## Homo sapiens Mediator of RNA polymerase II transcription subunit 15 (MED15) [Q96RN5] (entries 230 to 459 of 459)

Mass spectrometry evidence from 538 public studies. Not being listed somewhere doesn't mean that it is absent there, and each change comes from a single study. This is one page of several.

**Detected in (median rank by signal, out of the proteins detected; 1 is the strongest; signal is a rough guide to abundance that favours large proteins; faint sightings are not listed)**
THP-1 cells (Homo sapiens with Semliki Forest virus) — rank 3200 of 4900 (1 study)
AML cells — rank 3500 of 5700 (2 studies, 3200 to 3700)
Ewing sarcoma cells — rank 3900 of 7300 (1 study)
ERα-CALUX cells — rank 3200 of 4700 (1 study)
mesangial cells — rank 3800 of 6800 (1 study)
SK-N-SH cells (Homo sapiens with Severe acute respiratory syndrome coronavirus 2) — rank 3200 of 4600 (1 study)
ovarian clear cell carcinoma cells — rank 3600 of 6100 (1 study)
skin fibroblasts — rank 4000 of 7300 (2 studies, 3500 to 4500)
T cells — rank 3100 of 4400 (1 study)
AsPC-1 cells — rank 3800 of 6700 (1 study)
liver sinusoidal endothelial cells — rank 3900 of 6800 (1 study)
VCaP cells — rank 3700 of 6300 (2 studies, 3600 to 3800)
bone marrow mesenchymal stem cells — rank 3900 of 7100 (1 study)
Mast97 cells — rank 4400 of 8700 (1 study)
SK-N-BE(2) cells — rank 3800 of 6600 (2 studies, 3200 to 4400)
CD34+ hematopoietic stem/progenitor cells — rank 3900 of 7000 (1 study)
AGS cells — rank 3800 of 6400 (2 studies, 3500 to 4000)
NCI-H1568 cells — rank 4000 of 7200 (1 study)
RS4;11 cells — rank 3600 of 5800 (1 study)
DKFZ-BT40 cells — rank 3500 of 5600 (1 study)
iPSC-derived retinal pigment epithelium — rank 4100 of 7600 (1 study)
BT-20 cells — rank 4200 of 8100 (1 study)
A375R cells — rank 3500 of 5600 (1 study)
A549 cells (Homo sapiens with Simian adenovirus Y25 with Severe acute respiratory syndrome coronavirus 2) — rank 3800 of 6400 (1 study)
SK-N-BE(2)-C cells — rank 3200 of 4700 (1 study)
embryonic stem cells — rank 4000 of 7200 (5 studies, 2900 to 6200)
Caco-2 cells (Homo sapiens with Severe acute respiratory syndrome coronavirus 2) — rank 3700 of 6100 (2 studies, 3300 to 4100)
HFFF-TERT fibroblasts (Homo sapiens with human cytomegalovirus) — rank 3600 of 5800 (1 study)
Hs 578T cells — rank 3500 of 5500 (1 study)
U-937 cells — rank 3700 of 6100 (4 studies, 2800 to 4100)
T-REx-293 cells — rank 4000 of 7100 (2 studies, 3500 to 4500)
cancer cell lines — rank 4000 of 6900 (2 studies, 3600 to 4400)
H4 cells — rank 3400 of 5100 (1 study)
induced hepatocytes — rank 3700 of 5900 (1 study)
umbilical vein endothelial cells — rank 3800 of 6200 (2 studies, 3400 to 4100)
BJ-5ta cells — rank 3900 of 6400 (1 study)
293T cells — rank 4200 of 7600 (1 study)
naive T cells — rank 3500 of 5400 (1 study)
293T cells (Homo sapiens with Severe acute respiratory syndrome coronavirus 2) — rank 4200 of 7600 (1 study)
double-positive cells — rank 3700 of 5800 (1 study)
memory T cells — rank 3600 of 5500 (1 study)
Huh7 cells (Homo sapiens with MERS coronavirus) — rank 4000 of 6900 (1 study)
SET-2 cells — rank 3700 of 5900 (1 study)
gastric cancer cell lines — rank 4200 of 7500 (1 study)
SEM cells — rank 4400 of 8100 (1 study)
OVCAR-8 cells — rank 3900 of 6300 (2 studies, 3700 to 4100)
neurons — rank 3700 of 5800 (1 study)
lung — rank 4800 of 9800 (2 studies, 4400 to 5300)
cerebral organoids — rank 3800 of 6100 (3 studies, 3400 to 4500)
GAMG cells — rank 4100 of 7000 (2 studies, 3700 to 4500)
monocyte-derived macrophages — rank 3900 of 6300 (2 studies, 3500 to 4300)
EOL-1 cells — rank 3800 of 5900 (1 study)
HEL92.1.7 cells — rank 3700 of 5800 (1 study)
H460 cells — rank 4000 of 6500 (1 study)
KCNR cells — rank 4600 of 8700 (1 study)
MDA-MB-231 cells — rank 4000 of 6400 (11 studies, middle half 3400 to 4400)
A549-ACE2 cells (Homo sapiens with Severe acute respiratory syndrome coronavirus 2) — rank 3800 of 5700 (1 study)
cultured breast cell line — rank 4200 of 6900 (1 study)
pluripotent stem cells — rank 3700 of 5600 (1 study)
ML-2 cells — rank 3800 of 5800 (1 study)
bronchial epithelial cells — rank 3700 of 5500 (1 study)
UT-7 cells — rank 3900 of 5900 (1 study)
NCI-H2030 cells — rank 4000 of 6200 (1 study)
pancreatic islets — rank 4200 of 6900 (1 study)
SKM-1 cells — rank 3900 of 6000 (1 study)
ARPE-19 cells — rank 4600 of 8300 (1 study)
A549-ACE2 cells — rank 3800 of 5700 (1 study)
A549-ACE2 cells (Homo sapiens with Severe acute respiratory syndrome-related coronavirus) — rank 3800 of 5700 (1 study)
TT cells — rank 4600 of 8100 (1 study)
exocrine pancreas — rank 3900 of 5800 (2 studies, 3300 to 4500)
Huh7 cells (Homo sapiens with Severe acute respiratory syndrome coronavirus 2) — rank 4400 of 7600 (1 study)
A2780 cells — rank 4400 of 7600 (2 studies, 3800 to 5100)
HEK293 Flp-In cells — rank 4700 of 8400 (1 study)
Huh7 cells (Homo sapiens with SARS coronavirus) — rank 4100 of 6500 (1 study)
osteoblasts — rank 4300 of 7100 (1 study)
GP2d cells — rank 4200 of 6700 (1 study)
SW620 cells — rank 4400 of 7200 (2 studies, 4100 to 4600)
bronchial epithelial cells (Homo sapiens with Severe acute respiratory syndrome-related coronavirus) — rank 3800 of 5400 (1 study)
iPSC-derived cardiac cells — rank 4300 of 6800 (1 study)
JJN-3 cells — rank 4700 of 8400 (1 study)
foreskin fibroblasts — rank 4400 of 7200 (1 study)
MM6 cells — rank 4000 of 5900 (1 study)
germinal vesicle oocytes — rank 4000 of 6000 (1 study)
medulloblastoma — rank 4600 of 7700 (2 studies, 4400 to 4700)
medulloblastoma tumor — rank 4700 of 8300 (1 study)
OCI-AML5 cells — rank 4000 of 5900 (1 study)
NB4 cells — rank 4000 of 6000 (1 study)
pericytes (Homo sapiens with Severe acute respiratory syndrome coronavirus 2) — rank 4200 of 6500 (1 study)
pericytes (Homo sapiens with Human immunodeficiency virus 1 with Severe acute respiratory syndrome coronavirus 2) — rank 4200 of 6500 (1 study)
iPSC-derived neural cells — rank 4800 of 8300 (1 study)
iPSC-derived astrocytes (Homo sapiens with JC polyomavirus) — rank 4600 of 7600 (1 study)
PL-21 cells — rank 4000 of 5700 (1 study)
cultured cancer cells — rank 4800 of 8300 (1 study)
KG-1 cells — rank 4100 of 6000 (1 study)
PLB-985 cells — rank 4100 of 5900 (1 study)
KG-1a cells — rank 4100 of 6000 (1 study)
MCF7 and T47D cells — rank 4600 of 7400 (1 study)
NCI-H660 cells — rank 5200 of 9500 (1 study)
enteroids — rank 4300 of 6300 (1 study)
pancreatic cancer cells — rank 4500 of 7000 (2 studies, 3900 to 5200)
1BR3-hTERT cells — rank 4700 of 7400 (1 study)
RKO cells — rank 4600 of 7100 (4 studies, 1100 to 5000)
LNCaP cells — rank 5100 of 8800 (1 study)
HMy2.C1R cells — rank 4800 of 7700 (1 study)
BE(2)-C cells — rank 4700 of 7400 (1 study)
cancer-associated fibroblasts — rank 4400 of 6400 (1 study)
GSC456 glioblastoma stem cells — rank 4700 of 7000 (1 study)
iPSC-derived dopaminergic neurons — rank 5300 of 8800 (1 study)
LS1034 cells — rank 5100 of 7900 (1 study)
leukemic stem/progenitor cells — rank 5100 of 7800 (1 study)
articular chondrocytes — rank 4900 of 7200 (1 study)
microglia — rank 4900 of 7200 (1 study)
colorectal tumor — rank 5900 of 10000 (1 study)
NCI-H929 cells — rank 5500 of 8500 (1 study)
mobilized peripheral blood CD34+ cells — rank 5400 of 8300 (1 study)
ovarian tumor — rank 5400 of 8100 (2 studies, 5100 to 5800)
SW1463 cells — rank 5800 of 8600 (1 study)

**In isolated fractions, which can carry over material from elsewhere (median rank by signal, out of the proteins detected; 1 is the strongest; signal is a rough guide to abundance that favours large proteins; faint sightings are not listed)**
fibroblasts, nucleus — rank 1600 of 6600 (1 study)
fibroblasts, nucleus (Homo sapiens with Murine respirovirus) — rank 1600 of 6600 (1 study)
HEK293F cells, nucleus — rank 1500 of 5100 (1 study)

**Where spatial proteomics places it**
nucleus — U2OS cells, NCI-H1568 cells, NCI-H1975 cells, NCI-H2009 cells, Flp-In 293 cells, HEK293 cells, SGBS preadipocytes, THP-1 cells
nucleosol — HCC827 cells, MCF7 cells, NCI-H322 cells

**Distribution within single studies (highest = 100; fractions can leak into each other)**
SU.86.86 cells 100, KYSE-270 cells 88, COR-L24 cells 52, TT cells 41
SNU-182 cells 100, PH5CH hepatocytes 48, SNU-387 cells 44, HLE cells 29, down to PLC/PRF/5 cells 12
A431 cells 100, K562 cells 95, BLM cells 89, LPS141 cells 86, down to MCF7 cells 42
Panc 10.05 cells 100, SW1990 cells 96, HPAC cells 77, AsPC-1 cells 67, down to MIA PaCa-2 cells 43
SNU-182 cells 100, PH5CH cells 48, SNU-387 cells 44, PH5CM-LTb1 cells 37, down to PLC/PRF/5 cells 12

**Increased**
migrasomes purified from human 786-O renal carcinoma cells; ITM2B knockdown vs control: 1.6× (n=3)
primary human brain astrocytes cultured from healthy cortical tissue; SARS-CoV-2 infection vs mock: 1.6× (n=3)
primary human brain astrocytes cultured from healthy cortical tissue; HIV-1 and SARS-CoV-2 co-infection vs mock: 1.5× (n=3)
primary B cells isolated from human peripheral blood and cultured; EBV infection (2 days) vs uninfected: 1.5× (n=3)
primary B cells isolated from human peripheral blood and cultured; EBV infection (4 days) vs uninfected: 1.6× (n=3)
primary B cells isolated from human peripheral blood and cultured; EBV infection (7 days) vs uninfected: 1.4× (n=3)
human Caco-2 cells; TNFa-mix vs untreated: 2.3× (n=6)
cultured human cells; FBL knockdown vs scrambled control, 96 h: 1.4× (n=3)
human FreeStyle 293-F (HEK293) suspension cells; AAV5 triple transfection (72 h) vs mock transfection: 1.7× (n=3)
human HEK293T cells; MG132 vs DMSO in complete medium: 1.6× (n=4)
human induced pluripotent stem cells 201B7 vs human dermal fibroblasts HDF1388 in culture; iPSC 201B7 vs parental dermal fibroblasts: 2× (n=3)
human MCF-7 breast cancer cells; FGF2 (24 h) vs control: 1.6× (n=3)
human induced pluripotent stem cell-derived retinal pigment epithelium monolayers; 48 h after enzymatic dissociation vs undissociated monolayer: 1.6× (n=3)
human SUM159 breast cancer cells; MZ1-resistant vs parental: 1.5× (n=4)
human WaGa Merkel cell carcinoma cells; TA shRNA knockdown vs no knockdown, both with doxycycline for 9 days: 1.8× (n=3)

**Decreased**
human 1BR3-hTERT immortalized fibroblasts; 6 Gy irradiation (48 h) vs untreated, in PBRM1 knockout cells: 1.6× (n=2)
10-week cortical organoids differentiated from human induced pluripotent stem cells vs human induced pluripotent stem cells (UCLiOO017-A-1 line); cortical organoids (IDMA medium) vs undifferentiated iPSCs: 4.4× (n=3)
10-week cortical organoids differentiated from human induced pluripotent stem cells vs human induced pluripotent stem cells (UCLiOO017-A-1 line); cortical organoids (BrainPhys medium) vs undifferentiated iPSCs: 9.5× (n=3)
human DU145 prostate cancer cells; GC7 vs untreated: 1.5× (n=3)
esophageal epithelial biopsies from adults; eosinophilic esophagitis vs healthy control: 2.1× (n=10)
patient-derived GNS166 glioma stem cells cultured as adherent neural stem cell cultures; 5 µM FRB44 vs untreated: 2.2× (n=4)
patient-derived GNS166 glioma stem cells cultured as adherent neural stem cell cultures; 5 µM FRB56 vs untreated: 1.8× (n=4)
human HCT116 colorectal cancer cells; CSC-enriched spheroids in serum-free 3D culture vs adherent parental cells in serum-containing medium: 4.9× (n=3)
human HEK293T cells; cysteine-free medium vs complete medium (24 h): 1.6× (n=4)
human HMC3 microglial cells; narciclasine (24 h) vs DMSO: 2.2× (n=3)
human HMC3 microglial cells; Torin2 (24 h) vs DMSO: 2× (n=3)
human HT-1080 fibrosarcoma cells; miR-940 overexpression vs control pre-miR transfection: 2.1× (n=4)
human HT-1080 cells; PSTK knockout vs wild type: 1.9× (n=5)
human HT-1080 cells; PSTK knockout vs wild type, both treated with BSO: 1.6× (n=5)
human Huh7.5 hepatoma cells transduced with lentivirus; Zika virus infection vs mock, in empty-vector control cells: 2.2× (n=4)
proliferative early-passage human IMR90 lung fibroblasts; Inflachromene (5 days) vs untreated: 1.7× (n=3)
proliferative early-passage human IMR90 lung fibroblasts; serum starvation (0.01% FBS, 1 day) vs complete medium: 1.7× (n=3)
induced hepatocytes differentiated from human iPSCs in culture vs human induced pluripotent stem cells; induced hepatocytes vs iPSCs, both control: 1.7× (n=5)
human hiPSC-derived Ngn2-induced neurons vs human hiPSCs; Ngn2-induced neurons (18 days) vs hiPSCs: 3.1× (n=2)
H9 human embryonic stem cells differentiating into induced neurons by NGN2 induction; day 1 vs day 0 of neuronal differentiation: 1.4× (n=2)
H9 human embryonic stem cells differentiating into induced neurons by NGN2 induction; day 2 vs day 0 of neuronal differentiation: 1.6× (n=2)
H9 human embryonic stem cells differentiating into induced neurons by NGN2 induction; day 4 vs day 0 of neuronal differentiation: 1.5× (n=2)
H9 human embryonic stem cells differentiating into induced neurons by NGN2 induction; day 6 vs day 0 of neuronal differentiation: 1.5× (n=2); this study has 3 more such comparisons
human iPSC-derived cells carrying doxycycline-inducible NGN2, cultured feeder-free; day 7 of neuronal induction vs undifferentiated iPSCs: 2.4× (n=3)
human iPSC-derived cells carrying doxycycline-inducible NGN2, cultured feeder-free; day 14 of neuronal induction vs undifferentiated iPSCs: 2.7× (n=3)
human KOLF2.1J iPSCs differentiated into neurons in culture; day 7 of neuronal differentiation vs undifferentiated iPSCs: 2.1× (n=5)
human KOLF2.1J iPSCs differentiated into neurons in culture; day 10 of neuronal differentiation vs undifferentiated iPSCs: 2.2× (n=5)
human KOLF2.1J iPSCs differentiated into neurons in culture; day 14 of neuronal differentiation vs undifferentiated iPSCs: 2.7× (n=5)
human KOLF2.1J iPSCs differentiated into neurons in culture; day 21 of neuronal differentiation vs undifferentiated iPSCs: 2.7× (n=5)
human KOLF2.1J iPSCs differentiated into neurons in culture; day 28 of neuronal differentiation vs undifferentiated iPSCs: 2.2× (n=5)
human Ff-I01 iPSCs differentiated into hepatocyte-like cells in 2D culture; day 13 of differentiation vs day 0 iPSCs: 1.5× (n=3)
human Ff-I01 iPSCs differentiated into hepatocyte-like cells in 2D culture; day 17 of differentiation vs day 0 iPSCs: 2× (n=2)
human Ff-I01 iPSCs differentiated into hepatocyte-like cells in 2D culture; day 21 of differentiation vs day 0 iPSCs: 2.1× (n=3)
human K029A melanoma cells; chronic BRAF-inhibitor resistant vs parental, both DMSO-treated: 1.6× (n=3)
human MDA-MB-231 breast cancer cells; palbociclib (7 days) vs DMSO, in serum-containing medium: 1.5× (n=2)
human MDA-MB-231 breast cancer cells; palbociclib (7 days) vs DMSO, serum-free medium for the last 24 h: 1.5× (n=3)
human MDA-MB-231 triple-negative breast cancer cells; radioresistant vs parental (radiosensitive): 2.6× (n=3)
human OV231 ovarian cancer cells; wheldone (1 µM, 24 h) vs DMSO: 1.6× (n=3)
pancreatic cells differentiated in vitro from human embryonic stem cell line HUES8; day 59 duct-like organoids vs day 13 pancreatic progenitors: 1.3× (n=3)
human ReNcell neural stem cells differentiated into neurons; day 3 vs day 0 of neuronal induction, 2D culture: 1.6× (n=2)
human ReNcell neural stem cells differentiated into neurons; day 8 vs day 0 of neuronal induction, 2D culture: 2× (n=2)
human ReNcell neural stem cells differentiated into neurons; day 18 vs day 0 of neuronal induction, 2D culture: 2.3× (n=2)
human ReNcell neural stem cells differentiated into neurons; day 3 vs day 0 of neuronal induction, 3D culture: 1.5× (n=2); this study has 2 more such comparisons
human SH-SY5Y neuroblastoma cells; retinoic acid (7 days) vs vehicle: quantified only in vehicle 7 d (n=3)
human SH-SY5Y neuroblastoma cells; retinoic acid in 3% FBS for 6 days vs undifferentiated: 1.6× (n=3)
human SH-SY5Y neuroblastoma cells; differentiation for 10 days vs undifferentiated, wild type: 1.5× (n=3)
human U937 promonocytic cells; DON plus prostratin vs untreated: 1.3× (n=3)

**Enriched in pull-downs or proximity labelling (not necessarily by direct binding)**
RIME pull-downs from human 42D enzalutamide-resistant prostate cancer cells; ARNTL pull-down vs IgG, enzalutamide-resistant 42D cells: quantified only in ARNTL 42D (n=4)
streptavidin pull-downs of biotinylated proteins from human A549 cells expressing BRD9-TurboID vs streptavidin pull-downs of biotinylated proteins from human A549 cells expressing mCherry-TurboID; BRD9-TurboID vs mCherry-TurboID control: 6.6× (n=3)
GFP-Trap pull-downs from human cells expressing GFP-RPB1; GFP-RPB1 pull-down vs blocked beads, UV-irradiated wild-type cells: 6.1× (n=4)
RNA pull-downs from nuclear extract of human cultured cells; AMANZI G RNA pull-down vs sense control RNA pull-down: quantified only in AMANZI G (n=3)
anti-HA pull-downs from human cultured cells arrested in mitosis with nocodazole and treated with BI-2536; PLK1-3HA pull-down vs control pull-down: 6.9× (n=6)
streptavidin pull-downs of biotinylated proteins from human HAP1 cells; TurboID-PARP7 pull-down vs parental cells without TurboID: quantified only in TurboID-PARP7 (n=3)
streptavidin pull-downs from human HCT116 cells; base-edited endogenous p53-BirA* fusion vs uncut T2A-BirA* cells (no guide RNA): 2.7× (n=3)
His-PARP10 pull-downs from human HCT116 cell lysate; PARP10 pull-down vs control pull-down: 2.9× (n=4)
streptavidin pull-downs of biotinylated proteins from human HCT116 cells expressing endogenous miniTurbo fusions; TOM20-miniTurbo BioID vs CPT1A-miniTurbo BioID control: 5× (n=2)
APEX proximity-labelling streptavidin pull-downs from human HEK293 cells expressing mu-opioid receptor; EYA4-APEX vs cytosolic APEX: 9.1× (n=3)
GlcNAz click-chemistry pull-downs from human HEK293T cells; GlcNAz labeling vs no GlcNAz: 5.8× (n=3)
streptavidin pull-downs of biotinylated proteins from human HEK293T cells; N-terminal BirA-PAX3-FOXO1 proximity labelling vs BirA alone: quantified only in N-BirA PAX3-FOXO1 (n=4)
streptavidin pull-downs of biotinylated proteins from human HEK293T cells; C-terminal BirA-PAX3-FOXO1 proximity labelling vs BirA alone: quantified only in C-BirA PAX3-FOXO1 (n=4)
streptavidin pull-downs of biotinylated proteins from human HEK293T cells expressing BioID-Myc constructs; BioID-Myc-EYA4 pull-down vs BioID-Myc alone: 4.5× (n=4)
streptavidin pull-downs from human 293T cells expressing TurboID; TurboID-FOXD1 pull-down vs TurboID alone: 8× (n=3)
streptavidin pull-downs from human 293T cells expressing TurboID; TurboID-FOXN4 pull-down vs TurboID alone: 8.2× (n=3)
streptavidin pull-downs of biotinylated proteins from human HEK293T cells expressing miniTurbo fusions; NRF2 E79Q miniTurbo pull-down vs NLS-miniTurbo control: 24× (n=3)
streptavidin pull-downs of biotinylated proteins from human HEK293T cells expressing miniTurbo fusions; ZNF746 miniTurbo pull-down (DMSO) vs NLS-miniTurbo control: 26× (n=3)
streptavidin pull-downs of biotinylated proteins from human HEK-293T cells transduced with lentiviral constructs; TurboID::SQSTM1 pull-down vs TurboID alone: 2.6× (n=4)
anti-AAK1 immunoprecipitates from human hTERT RPE1 cells; anti-AAK1 IP from wild-type vs AAK1 knockout cells: 4.7× (n=4)
streptavidin pull-downs of biotinylated proteins from human MCF7 cells; myc-BioID2-MAF short isoform pull-down vs myc-BioID2 alone: 7.3× (n=2)
neutravidin pull-downs of biotinylated proteins from human NB4 cells expressing BirA ligase; C/EBPα p42-BirA vs BirA alone: 16× (n=8)
neutravidin pull-downs of biotinylated proteins from human NB4 cells expressing BirA ligase; C/EBPα p30-BirA vs BirA alone: 5.1× (n=4)
streptavidin pull-downs from human RCC4 clear cell renal carcinoma cells expressing TurboID fusions; HILPDA-TurboID pull-down vs NES-TurboID pull-down: 5.1× (n=2)
immunoprecipitates from human TEX cells; anti-CDK8 pull-down vs control IgG: quantified only in CDK8 DMSO (n=3)
streptavidin pull-downs from human U2OS cell lines stably expressing TurboID constructs; TurboID-PML wild type vs TurboID alone: quantified only in PML WT (n=3)
streptavidin pull-downs from human U2OS cell lines stably expressing TurboID constructs; TurboID-PML 3MAS mutant vs TurboID alone: quantified only in PML 3MAS (n=3)
streptavidin pull-downs from human U2OS cell lines stably expressing TurboID constructs; TurboID-PML wild type vs TurboID alone, both with arsenic trioxide: quantified only in PML WT ATO (n=3)
anti-HA pull-downs of the chromatin fraction from human U2OS SPT6-AID cells; HA-RPB3 pull-down vs untagged control pull-down: quantified only in HA-RPB3 control (n=3)
streptavidin pull-downs of biotinylated proteins from human U87-MG cells expressing doxycycline-induced MX2 constructs with TurboID; MX2-TurboID fusion vs TurboID released from MX2 (T2A control), no interferon: 2.2× (n=4)
streptavidin pull-downs of biotinylated proteins from human U87-MG cells expressing doxycycline-induced MX2 constructs with TurboID; MX2-TurboID fusion vs TurboID released from MX2 (T2A control), both infected with HSV-1: 2.4× (n=4)
RIME chromatin pull-downs from human VCaP cells; AR pull-down vs normal rabbit serum control pull-down, both with DHT for 2 h: quantified only in AR DMSO DHT (n=3)
streptavidin pull-downs from human embryonic stem cell-derived ventricular cardiomyocytes; ZNF436-TurboID pull-down vs GFP control pull-down, both with biotin: quantified only in ZNF436 bait (n=2)

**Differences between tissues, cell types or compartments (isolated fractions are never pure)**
Homo sapiens CD4+ T cells; nucleus vs cytosol, resting cells: 1.9× higher (n=3)
Homo sapiens; fibroblasts vs iPSCs: 1.4× lower (n=3)
Homo sapiens foreskin fibroblasts; nuclear vs cytoplasmic fraction, mock-infected: 6× higher (n=3)
Homo sapiens HEK293F cells; nuclear fraction vs cytoplasmic fraction: 8.4× higher (n=4)
Homo sapiens; HepG2 cells vs PH5CH hepatocytes: 3× lower (n=3)
Homo sapiens; HLE cells vs PH5CH hepatocytes: 1.7× lower (n=3)
Homo sapiens; SCC-25 cells vs HSC-6 cells: 2.4× lower (n=3)

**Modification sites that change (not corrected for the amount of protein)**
T612 phosphorylation (Q96RN5): human MIA PaCa-2 cells; 10% serum (10 min) vs untreated: 5.2× higher (n=4)